**Gallus gallus A0A3Q2UKP2 MG2 domain-containing protein**

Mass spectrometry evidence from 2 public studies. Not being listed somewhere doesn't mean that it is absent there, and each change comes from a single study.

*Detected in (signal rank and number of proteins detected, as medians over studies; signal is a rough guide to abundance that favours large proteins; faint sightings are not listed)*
blood plasma | rank 32 of 160 (1 study)

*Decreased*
blood plasma of broiler chickens; severe necrotic enteritis vs control: 1.6-fold (n=9)

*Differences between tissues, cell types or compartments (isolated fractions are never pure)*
Gallus gallus embryo cells; migrasomes (collagen) vs cell body: 3.1-fold higher (n=3)
Gallus gallus embryo cells; migrasomes (trypsin) vs cell body: 4-fold higher (n=2)